# CHLRE_03g149150v5, Uncharacterized protein in Chlamydomonas reinhardtii

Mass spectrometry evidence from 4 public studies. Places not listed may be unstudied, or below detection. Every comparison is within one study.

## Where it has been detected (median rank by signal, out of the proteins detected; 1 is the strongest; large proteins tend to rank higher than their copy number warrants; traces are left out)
cultured cells  no. 1600 of 9200 (2 studies, 1100 to 2000)

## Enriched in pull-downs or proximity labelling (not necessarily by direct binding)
anti-HA pull-downs from Chlamydomonas reinhardtii cells; HA-tagged uL5 pull-down (chloramphenicol) vs untagged control pull-down: 9.7x (n=3)
anti-HA pull-downs from Chlamydomonas reinhardtii cells; HA-tagged uS3 pull-down (chloramphenicol) vs wild-type untagged control pull-down: quantified only in uS3 chloramphenicol (n=3)
anti-HA pull-downs of plastid ribosomes (uL5c-HA) from Chlamydomonas reinhardtii CC-1690 cells vs anti-HA pull-downs from Chlamydomonas reinhardtii CC-1690 cells without HA-tagged protein; uL5c-HA pull-down vs untagged control, both after 180 min at 40 °C: quantified only in L5-HA 180 min heat (n=3)